HVO_1705 (ABC-type transport system periplasmic substrate-binding protein), Haloferax volcanii

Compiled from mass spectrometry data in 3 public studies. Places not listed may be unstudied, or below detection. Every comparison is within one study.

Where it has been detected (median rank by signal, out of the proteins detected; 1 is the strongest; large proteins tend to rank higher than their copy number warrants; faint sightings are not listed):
cultured cells [#180 of 2000 (1 study)]

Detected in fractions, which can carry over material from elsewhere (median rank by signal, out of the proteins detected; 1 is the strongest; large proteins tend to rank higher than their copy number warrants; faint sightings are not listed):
cultured cells, membranes [#60 of 2200 (1 study)]
cultured cells, soluble fraction [#410 of 2200 (1 study)]

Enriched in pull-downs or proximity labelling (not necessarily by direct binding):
anti-LonB vs anti-Nep control antibody pull-down, DSP crosslinking, in anti-LonB immunoprecipitates from Haloferax volcanii H26 cells crosslinked in vivo with DSP vs anti-Nep immunoprecipitates from Haloferax volcanii H26 cells crosslinked in vivo with DSP: 38x (n=4)
anti-LonB vs anti-Nep control antibody pull-down, formaldehyde crosslinking, in anti-LonB immunoprecipitates from Haloferax volcanii H26 cells crosslinked in vivo with formaldehyde vs anti-Nep immunoprecipitates from Haloferax volcanii H26 cells crosslinked in vivo with formaldehyde: 31x (n=4)